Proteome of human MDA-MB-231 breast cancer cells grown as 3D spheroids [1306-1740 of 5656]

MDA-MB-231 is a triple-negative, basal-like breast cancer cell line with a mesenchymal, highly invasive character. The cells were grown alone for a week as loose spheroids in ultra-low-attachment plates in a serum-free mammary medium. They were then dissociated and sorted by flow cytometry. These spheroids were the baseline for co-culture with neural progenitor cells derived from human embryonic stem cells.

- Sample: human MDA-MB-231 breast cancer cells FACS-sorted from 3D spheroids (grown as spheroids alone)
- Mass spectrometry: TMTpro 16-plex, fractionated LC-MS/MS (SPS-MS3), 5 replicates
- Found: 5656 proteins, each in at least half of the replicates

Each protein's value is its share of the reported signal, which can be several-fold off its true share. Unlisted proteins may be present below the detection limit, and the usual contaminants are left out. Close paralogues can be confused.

| Symbol | Abundance (%) | Seen in |
| --- | --- | --- |
| ZNF622 | 0.017 | 5/5 |
| FBXO22 | 0.017 | 5/5 |
| NCBP1 | 0.017 | 5/5 |
| VBP1 | 0.017 | 5/5 |
| ARFGAP3 | 0.017 | 5/5 |
| RPP30 | 0.017 | 5/5 |
| SARS2 | 0.017 | 5/5 |
| EPS8L2 | 0.017 | 5/5 |
| GMFB | 0.017 | 5/5 |
| NPC1 | 0.017 | 3/5 |
| PGAM5 | 0.017 | 5/5 |
| METTL16 | 0.017 | 5/5 |
| RELCH | 0.017 | 5/5 |
| LSM4 | 0.017 | 5/5 |
| DUSP3 | 0.017 | 5/5 |
| ETFA | 0.017 | 5/5 |
| CSK | 0.017 | 5/5 |
| SFSWAP | 0.017 | 5/5 |
| EPN1 | 0.017 | 5/5 |
| CLTB | 0.017 | 5/5 |
| H6PD | 0.017 | 5/5 |
| DDX24 | 0.017 | 5/5 |
| SCYL1 | 0.017 | 5/5 |
| PEBP1 | 0.017 | 5/5 |
| BTF3 | 0.017 | 5/5 |
| KHDRBS1 | 0.017 | 5/5 |
| NUDCD1 | 0.017 | 5/5 |
| DNAJB11 | 0.017 | 5/5 |
| UBAP2L | 0.017 | 5/5 |
| EHBP1 | 0.017 | 5/5 |
| PKN2 | 0.017 | 5/5 |
| PSMB7 | 0.017 | 5/5 |
| MAN2B1 | 0.017 | 5/5 |
| P4HA2 | 0.017 | 5/5 |
| LRSAM1 | 0.017 | 5/5 |
| BAIAP2 | 0.017 | 5/5 |
| AFAP1 | 0.017 | 5/5 |
| GPKOW | 0.017 | 5/5 |
| SCCPDH | 0.017 | 5/5 |
| POLDIP2 | 0.017 | 5/5 |
| TCOF1 | 0.017 | 5/5 |
| DDAH1 | 0.017 | 5/5 |
| RECQL | 0.017 | 5/5 |
| RPS15 | 0.017 | 5/5 |
| SNX8 | 0.017 | 5/5 |
| KPNA4 | 0.017 | 5/5 |
| RIC8A | 0.017 | 5/5 |
| ALYREF | 0.017 | 5/5 |
| NIF3L1 | 0.017 | 5/5 |
| EVPL | 0.016 | 5/5 |
| PRPF19 | 0.016 | 5/5 |
| RAB7A | 0.016 | 5/5 |
| RPL32 | 0.016 | 5/5 |
| CORO7 | 0.016 | 5/5 |
| SNRPB2 | 0.016 | 5/5 |
| TRIM26 | 0.016 | 5/5 |
| UHRF1 | 0.016 | 5/5 |
| NCBP3 | 0.016 | 5/5 |
| FOXK1 | 0.016 | 5/5 |
| BCKDHA | 0.016 | 5/5 |
| ATP1B3 | 0.016 | 5/5 |
| BAG2 | 0.016 | 5/5 |
| SRP14 | 0.016 | 5/5 |
| MFAP1 | 0.016 | 5/5 |
| DPP9 | 0.016 | 5/5 |
| RASA1 | 0.016 | 5/5 |
| RPS6KA4 | 0.016 | 5/5 |
| RPLP2 | 0.016 | 5/5 |
| PPME1 | 0.016 | 5/5 |
| RAB10 | 0.016 | 5/5 |
| ARHGEF12 | 0.016 | 5/5 |
| GALE | 0.016 | 5/5 |
| RPA2 | 0.016 | 5/5 |
| POGZ | 0.016 | 5/5 |
| SNU13 | 0.016 | 5/5 |
| KYAT3 | 0.016 | 5/5 |
| RBM28 | 0.016 | 5/5 |
| GLS | 0.016 | 5/5 |
| RGS10 | 0.016 | 5/5 |
| MTHFD1L | 0.016 | 5/5 |
| ADPRS | 0.016 | 5/5 |
| GTF2F2 | 0.016 | 5/5 |
| SCLY | 0.016 | 5/5 |
| EXOC4 | 0.016 | 5/5 |
| LSS | 0.016 | 5/5 |
| IFI35 | 0.016 | 5/5 |
| FKBP9 | 0.016 | 5/5 |
| RNH1 | 0.016 | 5/5 |
| EFL1 | 0.016 | 5/5 |
| LARP4 | 0.016 | 5/5 |
| BCAR1 | 0.016 | 5/5 |
| BAZ1B | 0.016 | 5/5 |
| NCBP2 | 0.016 | 5/5 |
| ATP6V1E1 | 0.016 | 5/5 |
| ARL2 | 0.016 | 5/5 |
| AGPS | 0.016 | 5/5 |
| GET3 | 0.016 | 5/5 |
| CPT2 | 0.016 | 5/5 |
| CRYBG1 | 0.016 | 5/5 |
| KDM3B | 0.016 | 5/5 |
| PDLIM4 | 0.016 | 5/5 |
| RAB11FIP1 | 0.016 | 5/5 |
| THUMPD3 | 0.016 | 5/5 |
| CGN | 0.016 | 5/5 |
| PLCB3 | 0.016 | 5/5 |
| MRPL3 | 0.016 | 5/5 |
| RPL11 | 0.016 | 5/5 |
| PPIL4 | 0.016 | 5/5 |
| AP1B1 | 0.016 | 5/5 |
| KIF4A | 0.016 | 5/5 |
| MDC1 | 0.016 | 5/5 |
| RPRD2 | 0.016 | 5/5 |
| PKLR | 0.016 | 5/5 |
| ARPC1B | 0.016 | 5/5 |
| GCDH | 0.016 | 5/5 |
| KIF1B | 0.016 | 5/5 |
| TUBA1C | 0.016 | 5/5 |
| IK | 0.016 | 5/5 |
| EXOC8 | 0.016 | 5/5 |
| RAB1A | 0.016 | 5/5 |
| SEPHS1 | 0.016 | 5/5 |
| COPG2 | 0.016 | 5/5 |
| BTF3L4 | 0.016 | 5/5 |
| ATP5PD | 0.016 | 5/5 |
| DDX50 | 0.016 | 5/5 |
| PRPF4 | 0.016 | 5/5 |
| TACO1 | 0.016 | 5/5 |
| CCDC88A | 0.016 | 5/5 |
| TUBGCP2 | 0.016 | 5/5 |
| ABR | 0.016 | 5/5 |
| AFG2A | 0.016 | 5/5 |
| SMARCC1 | 0.015 | 5/5 |
| PES1 | 0.015 | 5/5 |
| H2AZ1 | 0.015 | 5/5 |
| COPE | 0.015 | 5/5 |
| DOCK5 | 0.015 | 5/5 |
| TMED10 | 0.015 | 5/5 |
| NCOA5 | 0.015 | 5/5 |
| NHERF2 | 0.015 | 5/5 |
| ABHD10 | 0.015 | 5/5 |
| HAT1 | 0.015 | 5/5 |
| USP8 | 0.015 | 5/5 |
| SNRPF | 0.015 | 5/5 |
| DFFA | 0.015 | 5/5 |
| PLEKHA5 | 0.015 | 5/5 |
| SNRNP40 | 0.015 | 5/5 |
| SCAF1 | 0.015 | 5/5 |
| PHAX | 0.015 | 5/5 |
| PBRM1 | 0.015 | 5/5 |
| RSRC2 | 0.015 | 5/5 |
| YTHDF3 | 0.015 | 5/5 |
| SRPK1 | 0.015 | 5/5 |
| TXN | 0.015 | 5/5 |
| MYBBP1A | 0.015 | 5/5 |
| ARHGEF7 | 0.015 | 5/5 |
| STUB1 | 0.015 | 5/5 |
| AP1M1 | 0.015 | 5/5 |
| IGF2R | 0.015 | 5/5 |
| RPS20 | 0.015 | 5/5 |
| UBA5 | 0.015 | 5/5 |
| PRKCA | 0.015 | 5/5 |
| PYCR2 | 0.015 | 5/5 |
| AATF | 0.015 | 5/5 |
| PSPH | 0.015 | 5/5 |
| GNE | 0.015 | 5/5 |
| AP3M1 | 0.015 | 5/5 |
| STXBP1 | 0.015 | 5/5 |
| EPHA2 | 0.015 | 5/5 |
| CTNNBL1 | 0.015 | 5/5 |
| DHX16 | 0.015 | 5/5 |
| RAC1 | 0.015 | 5/5 |
| ARHGAP18 | 0.015 | 5/5 |
| TBCB | 0.015 | 5/5 |
| RFC5 | 0.015 | 5/5 |
| MGME1 | 0.015 | 5/5 |
| ITGAV | 0.015 | 5/5 |
| RCC1 | 0.015 | 5/5 |
| WDR33 | 0.015 | 5/5 |
| RBM5 | 0.015 | 5/5 |
| HBS1L | 0.015 | 5/5 |
| AKT1 | 0.015 | 5/5 |
| NEU1 | 0.015 | 5/5 |
| XPO5 | 0.015 | 5/5 |
| CFL2 | 0.015 | 5/5 |
| SNRPE | 0.015 | 5/5 |
| AIMP1 | 0.015 | 5/5 |
| FIP1L1 | 0.015 | 5/5 |
| ANKFY1 | 0.015 | 5/5 |
| U2AF2 | 0.015 | 5/5 |
| NT5DC3 | 0.015 | 5/5 |
| CHERP | 0.015 | 5/5 |
| AFAP1L2 | 0.015 | 5/5 |
| FBL | 0.015 | 5/5 |
| ACADSB | 0.015 | 5/5 |
| NEDD4 | 0.015 | 5/5 |
| BLMH | 0.015 | 5/5 |
| OTUD4 | 0.015 | 5/5 |
| LRRFIP2 | 0.015 | 5/5 |
| EGFR | 0.015 | 5/5 |
| SQSTM1 | 0.015 | 5/5 |
| RBM17 | 0.015 | 5/5 |
| CASK | 0.015 | 5/5 |
| HIP1R | 0.015 | 5/5 |
| CLIP2 | 0.015 | 5/5 |
| PGLS | 0.015 | 5/5 |
| AK6 | 0.014 | 5/5 |
| ARF6 | 0.014 | 5/5 |
| BYSL | 0.014 | 5/5 |
| ARFGAP1 | 0.014 | 5/5 |
| ARPC4 | 0.014 | 5/5 |
| CHMP5 | 0.014 | 5/5 |
| CHD3 | 0.014 | 5/5 |
| DENND4C | 0.014 | 5/5 |
| COPS3 | 0.014 | 5/5 |
| IRF2BP2 | 0.014 | 5/5 |
| PRKAA1 | 0.014 | 5/5 |
| POLD1 | 0.014 | 5/5 |
| AHCYL2 | 0.014 | 5/5 |
| SLIRP | 0.014 | 5/5 |
| ATP2A2 | 0.014 | 5/5 |
| PAK1 | 0.014 | 5/5 |
| HMGB3 | 0.014 | 5/5 |
| UNC13D | 0.014 | 5/5 |
| NUP88 | 0.014 | 5/5 |
| UBR5 | 0.014 | 5/5 |
| POFUT2 | 0.014 | 5/5 |
| NUCKS1 | 0.014 | 5/5 |
| OS9 | 0.014 | 5/5 |
| ACADS | 0.014 | 5/5 |
| ROCK1 | 0.014 | 5/5 |
| MPHOSPH10 | 0.014 | 5/5 |
| BOD1L1 | 0.014 | 5/5 |
| DDX41 | 0.014 | 5/5 |
| CTBP1 | 0.014 | 5/5 |
| PRPF18 | 0.014 | 5/5 |
| AIFM1 | 0.014 | 5/5 |
| CPSF7 | 0.014 | 5/5 |
| SRP9 | 0.014 | 5/5 |
| NCK1 | 0.014 | 5/5 |
| SLC25A6 | 0.014 | 5/5 |
| GMDS | 0.014 | 5/5 |
| PDHX | 0.014 | 5/5 |
| ATRX | 0.014 | 5/5 |
| PTGR2 | 0.014 | 5/5 |
| DCK | 0.014 | 5/5 |
| OXSR1 | 0.014 | 5/5 |
| UFL1 | 0.014 | 5/5 |
| MTDH | 0.014 | 5/5 |
| ACBD3 | 0.014 | 5/5 |
| ARHGAP35 | 0.014 | 5/5 |
| GBA1 | 0.014 | 5/5 |
| KIAA1671 | 0.014 | 5/5 |
| CSNK1A1 | 0.014 | 5/5 |
| GALNT2 | 0.014 | 5/5 |
| PKN1 | 0.014 | 5/5 |
| DLGAP5 | 0.014 | 5/5 |
| ENSA | 0.014 | 5/5 |
| EXOSC5 | 0.014 | 5/5 |
| KCTD12 | 0.014 | 5/5 |
| UBFD1 | 0.014 | 5/5 |
| LASP1 | 0.014 | 5/5 |
| PDIA5 | 0.014 | 5/5 |
| ARPIN | 0.014 | 5/5 |
| WDHD1 | 0.014 | 5/5 |
| MRPS9 | 0.014 | 5/5 |
| ASPH | 0.014 | 5/5 |
| DNAJA2 | 0.014 | 5/5 |
| IVD | 0.014 | 5/5 |
| IMPDH1 | 0.014 | 5/5 |
| BIRC6 | 0.014 | 5/5 |
| NUP50 | 0.014 | 5/5 |
| SCAF8 | 0.014 | 5/5 |
| RUFY2 | 0.014 | 5/5 |
| CLUH | 0.014 | 5/5 |
| STAU2 | 0.014 | 5/5 |
| ENO3 | 0.014 | 5/5 |
| DDX47 | 0.014 | 5/5 |
| GFUS | 0.014 | 5/5 |
| DRG2 | 0.014 | 5/5 |
| MRPL47 | 0.014 | 5/5 |
| SLC2A1 | 0.014 | 5/5 |
| EIF2AK2 | 0.014 | 5/5 |
| KIF15 | 0.014 | 5/5 |
| MAPRE2 | 0.014 | 5/5 |
| RPL35 | 0.014 | 3/5 |
| CAPZA2 | 0.014 | 5/5 |
| WDR75 | 0.014 | 5/5 |
| PUM3 | 0.014 | 5/5 |
| ITSN1 | 0.014 | 5/5 |
| PAIP1 | 0.014 | 5/5 |
| RABIF | 0.014 | 5/5 |
| NMT2 | 0.014 | 5/5 |
| CRYZ | 0.014 | 5/5 |
| DNAAF5 | 0.014 | 5/5 |
| RAB18 | 0.014 | 5/5 |
| PDCL3 | 0.014 | 5/5 |
| MSI2 | 0.014 | 5/5 |
| NUMB | 0.014 | 5/5 |
| ASH2L | 0.014 | 5/5 |
| CHORDC1 | 0.014 | 5/5 |
| GIPC1 | 0.014 | 5/5 |
| RPRD1A | 0.014 | 5/5 |
| RRAS2 | 0.014 | 5/5 |
| CSTF1 | 0.014 | 5/5 |
| EXOSC2 | 0.013 | 5/5 |
| TFIP11 | 0.013 | 5/5 |
| MAPKAPK3 | 0.013 | 5/5 |
| CPSF1 | 0.013 | 5/5 |
| UBXN1 | 0.013 | 5/5 |
| ECI1 | 0.013 | 5/5 |
| PHPT1 | 0.013 | 5/5 |
| LNPEP | 0.013 | 5/5 |
| BCCIP | 0.013 | 5/5 |
| PABPN1 | 0.013 | 5/5 |
| KGD4 | 0.013 | 5/5 |
| WDR3 | 0.013 | 5/5 |
| METAP2 | 0.013 | 5/5 |
| CBL | 0.013 | 5/5 |
| ACAD9 | 0.013 | 5/5 |
| EIF2B3 | 0.013 | 5/5 |
| SAP30BP | 0.013 | 5/5 |
| LACTB | 0.013 | 5/5 |
| IL18 | 0.013 | 5/5 |
| CTBP2 | 0.013 | 5/5 |
| CDC25C | 0.013 | 3/5 |
| AIMP2 | 0.013 | 5/5 |
| AK3 | 0.013 | 5/5 |
| VTA1 | 0.013 | 5/5 |
| DHFR | 0.013 | 5/5 |
| RIOX2 | 0.013 | 5/5 |
| STMN1 | 0.013 | 5/5 |
| INTS13 | 0.013 | 5/5 |
| MRPL37 | 0.013 | 5/5 |
| PDS5B | 0.013 | 5/5 |
| AP2A2 | 0.013 | 5/5 |
| GNPNAT1 | 0.013 | 5/5 |
| LMAN1 | 0.013 | 5/5 |
| GSTZ1 | 0.013 | 5/5 |
| TRIR | 0.013 | 5/5 |
| PBDC1 | 0.013 | 5/5 |
| LARS2 | 0.013 | 5/5 |
| PPP4R3B | 0.013 | 5/5 |
| CAMK2D | 0.013 | 5/5 |
| DIS3L2 | 0.013 | 5/5 |
| MTA1 | 0.013 | 5/5 |
| ASL | 0.013 | 5/5 |
| SYNRG | 0.013 | 5/5 |
| UFSP2 | 0.013 | 5/5 |
| MYO5A | 0.013 | 5/5 |
| PRCP | 0.013 | 5/5 |
| LARP4B | 0.013 | 5/5 |
| SYMPK | 0.013 | 5/5 |
| PYCR1 | 0.013 | 5/5 |
| EIF1 | 0.013 | 5/5 |
| NAA50 | 0.013 | 5/5 |
| PATL1 | 0.013 | 5/5 |
| LGALS3 | 0.013 | 5/5 |
| SEC13 | 0.013 | 5/5 |
| AKAP17A | 0.013 | 5/5 |
| DUT | 0.013 | 5/5 |
| SYF2 | 0.013 | 5/5 |
| MOB1B | 0.013 | 5/5 |
| RTCA | 0.013 | 5/5 |
| CAT | 0.013 | 5/5 |
| NBEA | 0.013 | 5/5 |
| HMGA1 | 0.013 | 5/5 |
| UBL4A | 0.013 | 5/5 |
| WASL | 0.013 | 5/5 |
| BAG3 | 0.013 | 5/5 |
| CMAS | 0.013 | 5/5 |
| CAMK1D | 0.013 | 5/5 |
| TTLL12 | 0.013 | 5/5 |
| CYB5R3 | 0.013 | 5/5 |
| GTF3C5 | 0.013 | 5/5 |
| MAP1LC3B2 | 0.013 | 5/5 |
| PPP1R18 | 0.013 | 5/5 |
| QNG1 | 0.013 | 5/5 |
| IGF2BP3 | 0.013 | 5/5 |
| NAXE | 0.013 | 5/5 |
| DNAJC9 | 0.013 | 5/5 |
| PM20D2 | 0.013 | 3/5 |
| SRPRA | 0.013 | 5/5 |
| EIF3K | 0.013 | 5/5 |
| CWF19L1 | 0.013 | 5/5 |
| KRR1 | 0.013 | 5/5 |
| ATP1B1 | 0.013 | 5/5 |
| MYO1E | 0.013 | 5/5 |
| FCHO2 | 0.013 | 5/5 |
| PCYT2 | 0.013 | 5/5 |
| IFIT2 | 0.013 | 5/5 |
| DNAJC8 | 0.013 | 5/5 |
| ZNF638 | 0.013 | 5/5 |
| MED14 | 0.013 | 3/5 |
| POLR1C | 0.013 | 5/5 |
| SRGAP2 | 0.013 | 5/5 |
| SMAP1 | 0.013 | 5/5 |
| VPS13C | 0.013 | 5/5 |
| CASP8 | 0.013 | 5/5 |
| CPSF2 | 0.013 | 5/5 |
| SCRIB | 0.013 | 5/5 |
| CSNK2B | 0.013 | 5/5 |
| FLOT1 | 0.013 | 5/5 |
| BMS1 | 0.013 | 5/5 |
| PPP4R3A | 0.013 | 5/5 |
| TACC2 | 0.013 | 5/5 |
| NCOR1 | 0.013 | 5/5 |
| QDPR | 0.013 | 5/5 |
| CDK2 | 0.013 | 5/5 |
| TERF2IP | 0.013 | 5/5 |
| MRPS31 | 0.013 | 5/5 |
| SAMD4B | 0.013 | 5/5 |
| RPL19 | 0.013 | 5/5 |
| KIF13A | 0.013 | 5/5 |
| CC2D1B | 0.012 | 5/5 |
| IGBP1 | 0.012 | 5/5 |
| PHLDB2 | 0.012 | 5/5 |
| GLO1 | 0.012 | 5/5 |
| SMARCB1 | 0.012 | 5/5 |
| NEDD8-MDP1 | 0.012 | 5/5 |
| DDX20 | 0.012 | 5/5 |
| MRPS23 | 0.012 | 5/5 |
| TBCD | 0.012 | 5/5 |
| ADSL | 0.012 | 5/5 |
| PPM1F | 0.012 | 5/5 |
| CCDC22 | 0.012 | 5/5 |
| PPP1R8 | 0.012 | 5/5 |
| DUSP12 | 0.012 | 5/5 |
| GTF2F1 | 0.012 | 5/5 |
| NUDT19 | 0.012 | 5/5 |
| LRRC59 | 0.012 | 5/5 |
| LYRM4 | 0.012 | 5/5 |
| CBR3 | 0.012 | 5/5 |
| ATG2B | 0.012 | 5/5 |
| PNPO | 0.012 | 5/5 |
| MCAT | 0.012 | 3/5 |